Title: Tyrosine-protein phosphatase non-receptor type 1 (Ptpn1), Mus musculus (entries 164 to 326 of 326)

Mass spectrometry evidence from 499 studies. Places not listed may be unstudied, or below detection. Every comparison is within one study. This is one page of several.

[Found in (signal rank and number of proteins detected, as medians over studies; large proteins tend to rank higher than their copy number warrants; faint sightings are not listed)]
- Hepa 1-6 cells | #2600 of 6100 (2 studies, 2300 to 2900)
- primary myoblasts | #2300 of 5000 (2 studies, 1600 to 3100)
- Paneth cells (Mus musculus with Salmonella enterica) | #2200 of 4600 (1 study)
- C2C12 myotubes | #2000 of 3700 (4 studies, 1600 to 2200)
- muscle stem cells | #2500 of 5900 (2 studies, 2500 to 2600)
- granulosa cells | #1900 of 3200 (1 study)
- mixed forebrain culture | #1900 of 3300 (1 study)
- posterior presomitic mesoderm | #2900 of 7400 (1 study)
- neural stem cells | #2200 of 4000 (3 studies, 2200 to 2700)
- full-grown oocytes | #2200 of 4200 (1 study)
- cancer-associated fibroblasts | #2600 of 5500 (1 study)
- Ba/F3 cells | #2500 of 5300 (2 studies, 2300 to 2700)
- Paneth cells | #2400 of 4600 (1 study)
- forearm bone | #2800 of 6400 (1 study)
- kidney medullary cells | #2300 of 4200 (1 study)
- cortical GFP-negative cells | #2200 of 3900 (2 studies, 1600 to 2800)
- astrocytes | #2900 of 6800 (2 studies, 1900 to 4000)
- neocortex | #2600 of 5100 (1 study)
- epididymal white adipose tissue | #2600 of 5500 (4 studies, 2100 to 4100)
- pelvis | #2800 of 6100 (1 study)
- embryonic stem cells | #2600 of 5200 (21 studies, middle half 2300 to 2900)
- skin fibroblasts | #2700 of 5400 (1 study)
- lung fibroblasts | #3100 of 7100 (1 study)
- spleen T cells | #2100 of 3300 (1 study)
- Hoxb8 progenitor cells | #2500 of 4800 (1 study)
- ovary | #3100 of 6900 (2 studies, 2800 to 3300)
- cortico-hippocampal neurons | #2300 of 3800 (1 study)
- olfactory bulb | #2700 of 5200 (2 studies, 2300 to 3100)
- femur | #2900 of 6200 (1 study)
- jejunum | #3300 of 7600 (2 studies, 3100 to 3500)
- Y1 cells | #2200 of 3400 (1 study)
- alveolar type 2 cells | #2300 of 3700 (1 study)
- sciatic nerve | #3100 of 6700 (4 studies, 2200 to 4000)
- cortex | #3100 of 6700 (1 study)
- liver | #2900 of 5800 (45 studies, middle half 2600 to 3300)
- subcutaneous white adipose tissue | #3000 of 6100 (3 studies, 2700 to 3800)
- cerebral cortex | #3200 of 6900 (6 studies, 850 to 3900)
- spinal cord neural stem cells | #2800 of 5400 (1 study)
- brain | #3000 of 6000 (24 studies, middle half 2600 to 3700)
- hippocampus | #3000 of 5900 (18 studies, middle half 2600 to 3400)
- large intestine | #3400 of 7300 (1 study)
- gastrocnemius muscle | #2600 of 4300 (2 studies, 2200 to 3000)
- calvarial osteoblasts | #2800 of 4800 (1 study)
- stomach | #3500 of 7700 (3 studies, 2900 to 4100)
- striatum | #3400 of 7200 (4 studies, 3100 to 4500)
- small intestine epithelium | #2600 of 4200 (2 studies, 2400 to 2900)
- mIMCD-3 cells | #2900 of 5100 (2 studies)
- right atrium | #3000 of 5500 (2 studies, 2900 to 3200)
- oocytes | #2500 of 3700 (1 study)
- diaphragm | #3200 of 6100 (1 study)
- small intestine | #3100 of 6000 (2 studies, 2900 to 3400)
- pluripotent stem cells | #3400 of 7000 (1 study)
- Pfa1 cells | #2700 of 4100 (1 study)
- reprogrammed hepatocytes | #2600 of 3800 (1 study)
- quadriceps muscle | #2900 of 4700 (2 studies, 2700 to 3000)
- sublingual gland | #2600 of 3900 (1 study)
- sperm | #2900 of 4700 (2 studies, 2300 to 3500)
- mini-oocytes | #3300 of 6000 (1 study)
- skeletal muscle | #3200 of 5600 (4 studies, 2500 to 4700)
- left atrium | #3100 of 5300 (2 studies, 3000 to 3100)
- cecum | #2800 of 4200 (1 study)
- cardiomyocytes | #3300 of 5800 (2 studies, 3100 to 3400)
- cerebellum | #3400 of 6300 (6 studies, 1700 to 4200)
- kidney | #3400 of 5900 (16 studies, middle half 2700 to 3500)
- soleus muscle | #3100 of 5000 (3 studies, 2700 to 3100)
- kidney tubules | #3400 of 6100 (2 studies)
- dorsal root ganglion | #3900 of 7900 (3 studies, 1600 to 4000)
- neural retina | #3500 of 6200 (2 studies, 3100 to 3800)
- ileum | #3500 of 6100 (1 study)
- prefrontal cortex | #3600 of 6300 (2 studies, 3500 to 3600)
- CGR8 cells | #3500 of 6000 (1 study)
- heart | #3500 of 5900 (6 studies, 2800 to 3800)
- thalamus | #4300 of 8800 (1 study)
- intestine | #4100 of 7800 (2 studies, 3400 to 4700)
- retina | #3800 of 6700 (4 studies, 3000 to 5200)
- pancreatic cancer cells | #3900 of 7100 (1 study)
- pancreatic epithelial cells | #3400 of 5400 (1 study)
- intestinal organoids | #3400 of 5300 (2 studies, 3000 to 3900)
- proximal colon | #3700 of 5900 (1 study)
- midbrain | #3400 of 5100 (1 study)
- heart left ventricle | #3500 of 5100 (1 study)
- LM3 cells | #3700 of 5800 (1 study)
- hypothalamus | #4100 of 7100 (2 studies, 3800 to 4400)
- nucleus accumbens | #3600 of 5400 (1 study)
- distal colon | #3900 of 6000 (1 study)

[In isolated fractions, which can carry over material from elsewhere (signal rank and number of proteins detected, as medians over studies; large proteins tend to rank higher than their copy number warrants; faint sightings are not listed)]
- bone marrow, membranes | #400 of 8500 (1 study)
- small intestinal epithelial cells, membranes | #440 of 6400 (1 study)
- spleen, integral membranes | #290 of 2200 (1 study)
- induced regulatory T cells, cell surface | #340 of 2400 (1 study)
- splenic dendritic cells, intracellular compartment | #280 of 1500 (1 study)
- bone marrow-derived dendritic cells, phagosomes | #360 of 2300 (1 study)
- J774 macrophages, light membranes | #580 of 3100 (1 study)
- lung, integral membranes | #570 of 2200 (1 study)
- bone marrow-derived macrophages, phagosomes | #570 of 2100 (1 study)
- GT1-7 cells, light organelle pellet | #750 of 3500 (1 study)
- brain and spinal cord, myelin | #930 of 4400 (1 study)
- primary myoblasts, cytoplasm | #940 of 3800 (1 study)
- E0771 LM2 cells, plasma membrane | #950 of 3300 (1 study)
- brain microvessels, microvascular fragments | #1600 of 9100 (1 study)
- hepatic stellate cells, membranes | #1100 of 3900 (1 study)
- mesothelial cells, membranes | #1400 of 6000 (1 study)
- C2C12 cells, cytoplasm | #1900 of 6900 (1 study)

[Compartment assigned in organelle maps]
- endoplasmic reticulum and golgi apparatus | E14TG2a cells
- endoplasmic reticulum | cortical neurons

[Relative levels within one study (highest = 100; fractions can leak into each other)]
- spleen 100, thymus 56, lung 28, kidney 2
- cultured microglia 100, microglia 57, BV-2 cells 40
- spleen 100, lung 64, bone marrow 58, gonadal adipose tissue 35, down to kidney 20
- paw skin 100, dorsal root ganglion 53, sciatic nerve 48, dorsal spinal cord 35
- fractions of neural stem cells: nucleus 100, whole 74, cytosol 29

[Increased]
- bone marrow-derived macrophages from mice | LPS (48 h) vs untreated, wild type | 3x (n=3)
- decellularized extracellular matrix of colon from mice | DSS colitis day 10 vs healthy | 1.9x (n=5)
- isolated colonic epithelial cells of mice | Citrobacter rodentium infection (14 days) vs uninfected, in epithelial Dhps-deleted mice | 3.9x (n=3)
- EpCAM+ colonic epithelial cells sorted from distal colon of C57BL/6 mice | wild-type C. rodentium-attached cells (6 dpi) vs uninfected | 1.3x (n=3)
- EpCAM+ colonic epithelial cells sorted from distal colon of C57BL/6 mice | CRM12 C. rodentium-attached cells (6 dpi) vs uninfected | 1.4x (n=3)
- corpus callosum of mice | lysolecithin lesion at 7 dpi vs no injection | 1.5x (n=4)
- corpus callosum of mice | lysolecithin lesion at 14 dpi vs no injection | 1.6x (n=5)
- distal colon of mice | treated vs untreated | 2.1x (n=8)
- mouse embryonic fibroblasts and early iPSC colonies during reprogramming with Yamanaka factors | CYLD-deficient vs wild-type, day 3 of reprogramming | 1.6x (n=3)
- mouse E14Tg2a embryonic stem cells | PD0325901 only (CHIR99021 withdrawn) for 3 days vs 2iL | 1.7x (n=3)
- medium conditioned for 24 h by gonadal white adipose tissue adipocytes from high-fat-diet-fed mice | medium from Atg7 knockout adipocytes vs medium from wild type adipocytes, both on high-fat diet | 1.9x (n=4)
- neutrophils differentiated from mouse Hoxb8 cells for 4 days vs mouse Hoxb8 cell-derived progenitors, before differentiation | day 4 neutrophils vs day 0 progenitors, control cells | 3.6x (n=3)
- intestinal epithelial cells isolated from the colon of mice | wild-type Citrobacter rodentium infection vs uninfected | 1.5x (n=2)
- cultured mouse keratinocytes co-cultured with dermal fibroblasts | Foxn1 overexpression vs GFP control, both in hypoxia | 1.5x
- kidney of adult mice | unilateral ureteral obstruction vs sham operation | 5.1x (n=5)
- livers of adult female mice after 24 h fasting | hepatocyte Tsc1 knockout with RagA GTP vs wild type | 1.3x (n=4)
- liver of adult male CD2F1 mice | C26 tumour-bearing cachexia vs PBS control, both vehicle-treated | 2x (n=4)
- lung tissue of mice | bleomycin vs saline, in Vcan heterozygous mice | 1.5x (n=3)
- purified monocytic myeloid-derived suppressor cells differentiated ex vivo from bone marrow of C57BL/6 mice vs ex vivo differentiated bone marrow-derived myeloid cells of C57BL/6 mice cultured in B16F0-MCSF conditioned medium | monocytic MDSC vs TAM | 3.3x (n=3)
- MutuDC dendritic cell line from mouse | CpG vs mock | 2.3x (n=3)
- proximal colon of mice | treated vs untreated | 1.8x (n=8)
- right ventricle of adult mice | chronic hypoxia vs standard chow diet (normoxia) | 1.5x (n=4)
- back skin of adult mice | imiquimod with vehicle gel vs vehicle gel only | 1.6x (n=6)
- spleen of C57BL/6J mice | 4 weeks vs 1 week of age | 2x (n=10)
- flow-sorted splenic CD4+ T cells from Plasmodium chabaudi-infected mice at day 6 of infection | activated (CD11a-positive) vs control (CD11a-negative) CD4+ T cells, in wild-type mice | 1.6x (n=3)

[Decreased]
- bone marrow-derived macrophages from PTP1B-floxed (wild-type) mice infected with Candida albicans | myeloid PTP1B knockout vs wild type, both infected with Candida albicans for 8 h | 8.2x (n=4)
- brain of C57BL/6J mice | 4 weeks vs 1 week of age | 1.9x (n=9)
- mouse CD8 T cells activated and expanded in culture for 8 days | Dot1l knockout vs wild type | 1.5x (n=4)
- mouse CD8 T cells activated and expanded in culture for 8 days | SGC-0946 vs DMSO | 1.6x (n=4)
- decellularized extracellular matrix of colon from mice | DSS colitis day 80 vs healthy | 1.7x (n=5)
- oocyte-like cells (mini-oocytes) induced in culture from mouse embryonic stem cells vs fully grown oocytes collected from ovaries of mice | 4F mini-oocytes (day 21) vs in vivo fully grown oocytes | 1.9x (n=3)

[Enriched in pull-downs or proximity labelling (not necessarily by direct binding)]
- streptavidin pull-downs of V5-FZD4-BioID from mouse bEnd.3 brain endothelial cells vs streptavidin pull-downs of GFP-BioID from mouse bEnd.3 brain endothelial cells | FZD4-BioID pull-down vs GFP-BioID pull-down | 4.9x (n=2)
- streptavidin pull-downs of biotinylated proteins from BV-2 mouse microglia expressing TurboID alone vs streptavidin pull-downs of biotinylated proteins from untransduced BV-2 mouse microglia | TurboID-expressing cells vs untransduced cells, both with biotin and PBS | quantified only in TurboID PBS (n=3)

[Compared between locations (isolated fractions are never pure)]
- Mus musculus bone marrow monocytes | CD11b-high vs CD11b-low precursors, both from control mice | 1.5x higher (n=4)
- Mus musculus | brain capillary fraction vs whole brain lysate | 1.5x lower (n=4)
- Mus musculus | isolated brain endothelial cells vs full brain tissue | 3.2x higher (n=4)
- Mus musculus | GFP-positive interneurons vs GFP-negative cells, both from sham mice | 1.7x lower (n=6)
- Mus musculus | cTECs vs mTECs | 1.5x lower (n=3)
- Mus musculus nuclear extract | kidney vs liver, ZT7 | 2.1x lower (n=3)
- Mus musculus | abscess vs cortex, 4 days post infection | quantified only in Abscess 4 dpi (n=3)
- Mus musculus | lung vs kidney | 13x higher (n=3)
- Mus musculus nuclear extract | lung vs liver, ZT7 | 2.1x higher (n=3)
- mouse neural stem cells | nucleus vs cytosol | 3.5x higher (n=4)
- Mus musculus | pDC vs cDC1 | 1.8x higher (n=4)
- heart tissue of mice | right atrium vs right ventricle | 1.9x higher (n=3)
- Mus musculus T-cell blasts | TIS vs parental cell lysate | 2.5x lower (n=3)
- Mus musculus T-cell blasts | exosomes vs parental cell lysate | 16x lower (n=3)
- Mus musculus T-cell blasts | TIS vs parental cell lysate | 2.7x lower (n=3)
- Mus musculus T-cell blasts | exosomes vs parental cell lysate | 4.1x lower (n=3)
- soleus muscle of mice, dissected into parts | tendon vs central muscle | 11x higher (n=4)
- Mus musculus | thymus vs spleen | 2.1x lower (n=3)

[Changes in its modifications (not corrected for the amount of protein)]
- S295 phosphorylation (P35821): ULK1/ULK2 double knockout mouse embryonic fibroblasts | human ULK1 re-expression vs vector control, both starved in HBSS | 8.8x higher (n=5)
- S335 phosphorylation (P35821): mouse NIH3T3 cell clones stably expressing human Erk1 | BVD-523 vs no inhibitor, Erk1 R84S, day 3 | 2.7x lower (n=3)
- S384 phosphorylation (P35821): ULK1/ULK2 double knockout mouse embryonic fibroblasts | human ULK1 re-expression vs vector control, both starved in HBSS | 4.4x higher (n=5)